# Tb927.2.3320 (65 kDa invariant surface glycoprotein) in Trypanosoma brucei

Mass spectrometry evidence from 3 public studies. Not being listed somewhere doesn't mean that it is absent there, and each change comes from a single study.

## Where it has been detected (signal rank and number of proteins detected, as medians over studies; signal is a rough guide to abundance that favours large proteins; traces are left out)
  bloodstream form — rank 880 of 3900 (1 study)
  cultured cells — rank 1600 of 3000 (2 studies, 1500 to 1600)

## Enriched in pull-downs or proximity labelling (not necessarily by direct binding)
  CARP3-BirA* proximity labelling vs control, in streptavidin pull-downs from Trypanosoma brucei bloodstream forms: quantified only in CARP3-BirA* (n=3)